Title: H2aj (Histone H2A.J) in Rattus norvegicus

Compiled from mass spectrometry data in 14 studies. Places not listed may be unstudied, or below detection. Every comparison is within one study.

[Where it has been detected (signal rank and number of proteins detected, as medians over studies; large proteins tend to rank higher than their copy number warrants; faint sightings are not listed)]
bone marrow mesenchymal stromal cells  #24 of 7300 (1 study)
trigeminal ganglion  #27 of 4800 (1 study)
astrocytes  #14 of 780 (1 study)
C6 cells  #14 of 770 (1 study)
heart  #44 of 4200 (5 studies, 31 to 580)
INS-1 cells  #110 of 5000 (1 study)
spleen  #140 of 2600 (1 study)
cardiomyocytes  #810 of 3000 (1 study)
cardiac fibroblasts  #1200 of 2800 (1 study)
heart left ventricle  #1700 of 3400 (1 study)

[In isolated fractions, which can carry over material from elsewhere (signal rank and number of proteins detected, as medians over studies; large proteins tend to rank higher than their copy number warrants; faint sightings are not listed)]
forebrain, nucleus  #3 of 850 (1 study)
L6 myoblasts, membranes  #37 of 6200 (1 study)

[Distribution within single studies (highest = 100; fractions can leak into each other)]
spleen 100, kidney 2, liver 2

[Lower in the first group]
membrane-enriched fraction of rat L6 myoblast cell line differentiated into myotubes; 1 day of differentiation vs undifferentiated myoblasts: 1.3× (n=3)
membrane-enriched fraction of rat L6 myoblast cell line differentiated into myotubes; 3 days of differentiation vs undifferentiated myoblasts: 1.7× (n=3)
membrane-enriched fraction of rat L6 myoblast cell line differentiated into myotubes; 7-day myotubes vs undifferentiated myoblasts: 1.6× (n=3)

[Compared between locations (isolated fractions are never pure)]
Rattus norvegicus; cardiac fibroblasts vs cardiomyocytes: 2.1× lower (n=3)